## Mus musculus Fgfr4 Fibroblast growth factor receptor 4 [Q03142]

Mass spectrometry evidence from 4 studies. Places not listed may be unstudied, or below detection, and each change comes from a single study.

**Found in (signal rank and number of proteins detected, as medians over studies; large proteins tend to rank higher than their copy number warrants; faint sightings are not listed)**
- NIH-3T3 cells: #2800 of 5700 (1 study)
- primary myoblasts: #2600 of 4100 (1 study)

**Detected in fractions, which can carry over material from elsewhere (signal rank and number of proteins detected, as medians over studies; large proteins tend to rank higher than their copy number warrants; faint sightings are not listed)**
- cultured cancer cell lines, extracellular vesicles: #380 of 1400 (1 study)

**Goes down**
- lung tissue of mice | bleomycin-induced fibrosis at day 28 vs healthy day 0 | 2.1× (n=4)
- primary myoblasts isolated from mouse gastrocnemius muscle and expanded in culture | ERK inhibitor (24 h) vs DMSO | quantified only in DMSO control (n=3)